**PA1745 Lipoprotein, Pseudomonas aeruginosa**

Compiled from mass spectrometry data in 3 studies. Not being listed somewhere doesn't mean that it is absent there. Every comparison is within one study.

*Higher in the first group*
* hydrogen peroxide (2 h) vs untreated 2 h control — Pseudomonas aeruginosa clinical isolate LESB58 grown in cation-adjusted Mueller-Hinton broth — 1.7-fold (n=4)
* carbenicillin (4 h) vs untreated 4 h control — Pseudomonas aeruginosa clinical isolate LESB58 grown in cation-adjusted Mueller-Hinton broth — 6.6-fold (n=4)

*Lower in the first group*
* oxaborole-resistant mutant 5 vs wild type — Pseudomonas aeruginosa cultured in LB medium to early stationary phase — 1.5-fold (n=4)
* oxaborole-resistant mutant 7 vs wild type — Pseudomonas aeruginosa cultured in LB medium to early stationary phase — 1.7-fold (n=4)
* oxaborole-resistant mutant 10 vs wild type — Pseudomonas aeruginosa cultured in LB medium to early stationary phase — 2.3-fold (n=4)
* oxaborole-resistant mutant 11 vs wild type — Pseudomonas aeruginosa cultured in LB medium to early stationary phase — 2.2-fold (n=4)

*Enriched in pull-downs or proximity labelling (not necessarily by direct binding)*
* heme probe IW02 vs DMSO — probe-labelled, biotin-enriched proteins from Pseudomonas aeruginosa PAO1 cells — 2.7-fold (n=4)